== Cer 18:1;O3/26:0 ==

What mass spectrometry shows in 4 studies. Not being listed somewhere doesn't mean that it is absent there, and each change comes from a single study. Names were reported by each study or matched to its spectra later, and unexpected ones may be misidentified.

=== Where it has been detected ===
• fruit (Fragaria x ananassa)	1 study
• bone (Homo sapiens)	1 study
• stool (Homo sapiens)	1 study
• RCC4 cells (Homo sapiens)	1 study
• leaf (Lactuca sativa)	1 study
• leaf (Ocimum basilicum)	1 study